Title: Leishmania donovani LDBPK_040300 – Beta-fructofuranosidase, putative [E9B7Z6]

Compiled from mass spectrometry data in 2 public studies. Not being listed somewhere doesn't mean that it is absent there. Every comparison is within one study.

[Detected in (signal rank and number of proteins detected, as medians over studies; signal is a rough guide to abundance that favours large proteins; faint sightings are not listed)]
* cultured cells	rank 3900 of 5800 (2 studies, 3800 to 3900)

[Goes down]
* Leishmania donovani ornithine decarboxylase deletion (del-odc) promastigotes | 24 h putrescine starvation vs putrescine-supplemented 0 h | 1.4× (n=3)
* Leishmania donovani ornithine decarboxylase deletion (del-odc) promastigotes | 48 h putrescine starvation vs putrescine-supplemented 0 h | 1.5× (n=3)
* Leishmania donovani spermidine synthase deletion (del-spdsyn) promastigotes | 48 h spermidine starvation vs spermidine-supplemented 0 h | 1.6× (n=3)